Title: Sus scrofa Thioredoxin domain containing 5 (TXNDC5)

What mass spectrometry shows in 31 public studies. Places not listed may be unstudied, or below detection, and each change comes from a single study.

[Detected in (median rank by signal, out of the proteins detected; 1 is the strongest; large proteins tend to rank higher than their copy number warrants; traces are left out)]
- airway leukocytes [rank 220 of 2400 (1 study)]
- oocytes [rank 210 of 1700 (1 study)]
- ileum [rank 300 of 3300 (1 study)]
- duodenum [rank 310 of 3500 (1 study)]
- liver [rank 360 of 3700 (2 studies, 330 to 400)]
- pancreas [rank 490 of 6500 (2 studies, 470 to 510)]
- pancreatic ductal organoids [rank 610 of 8300 (1 study)]
- jejunum (Sus scrofa domesticus with Porcine epidemic diarrhea virus) [rank 240 of 1300 (1 study)]
- jejunum [rank 260 of 1300 (1 study)]
- lung [rank 480 of 4200 (2 studies)]
- breast [rank 350 of 2200 (1 study)]
- pituitary gland [rank 630 of 6400 (1 study)]
- vocal fold [rank 340 of 1600 (1 study)]
- endometrium [rank 630 of 5100 (1 study)]
- lung lower lobe [rank 500 of 3200 (1 study)]
- proximal colon [rank 580 of 3500 (1 study)]
- lung upper lobe [rank 530 of 2900 (1 study)]
- lung [rank 520 of 2800 (2 studies, 190 to 850)]
- distal colon [rank 570 of 3200 (1 study)]
- IPEC-J2 cells [rank 490 of 2000 (1 study)]
- jejunum [rank 680 of 3500 (1 study)]
- glomerulus [rank 460 of 1400 (1 study)]
- IPEC-J2 cells (Sus scrofa with Salmonella enterica) [rank 590 of 2100 (1 study)]
- anterior pituitary cells [rank 1100 of 6400 (1 study)]
- articular cartilage [rank 320 of 520 (1 study)]
- longissimus dorsi muscle [rank 1100 of 5100 (1 study)]
- stomach pylorus [rank 840 of 3000 (1 study)]
- small intestine submucosa [rank 560 of 1300 (1 study)]
- blood plasma [rank 500 of 1000 (1 study)]
- heart [rank 820 of 2400 (1 study)]
- artery [rank 880 of 2100 (1 study)]
- cecum [rank 1200 of 3500 (1 study)]
- kidney [rank 1200 of 3300 (1 study)]
- heart left ventricle [rank 1500 of 3500 (1 study)]
- granulosa cells [rank 1500 of 3100 (1 study)]
- skeletal muscle [rank 1500 of 3000 (1 study)]
- cerebral cortex [rank 2000 of 4600 (1 study)]
- caudate nucleus [rank 2300 of 5100 (1 study)]

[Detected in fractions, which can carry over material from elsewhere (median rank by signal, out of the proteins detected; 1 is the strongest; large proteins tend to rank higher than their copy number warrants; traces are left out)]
- liver, microsomes [rank 180 of 1800 (1 study)]
- liver, microsomes [rank 420 of 1600 (1 study)]
- artery, decellularized extracellular matrix [rank 530 of 2400 (1 study)]

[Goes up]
- Duchenne muscular dystrophy model (DMD exon 52 deletion) vs wild type — skeletal muscle (tibialis cranialis) of 3.5-month-old pigs — 2.8x (n=3)

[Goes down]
- 6 months vs 0 months old, large-body Lijiang pigs — longissimus dorsi muscle of large-body Lijiang pigs — 2.1x (n=3)
- 6 months vs 0 months old, small-body Lijiang pigs — longissimus dorsi muscle of small-body Lijiang pigs — 1.9x (n=3)